# Rattus norvegicus Dbh – Dopamine beta-hydroxylase [Q05754]

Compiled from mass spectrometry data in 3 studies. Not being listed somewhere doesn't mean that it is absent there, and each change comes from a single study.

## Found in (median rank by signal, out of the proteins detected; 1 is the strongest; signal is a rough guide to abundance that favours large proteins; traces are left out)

- lateral septum  rank 2000 of 3800 (1 study)
- heart  rank 4400 of 6700 (1 study)

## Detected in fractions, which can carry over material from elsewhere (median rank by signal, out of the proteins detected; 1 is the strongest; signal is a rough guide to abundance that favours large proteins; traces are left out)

- cultured neuronal cells, culture medium  rank 390 of 2900 (1 study)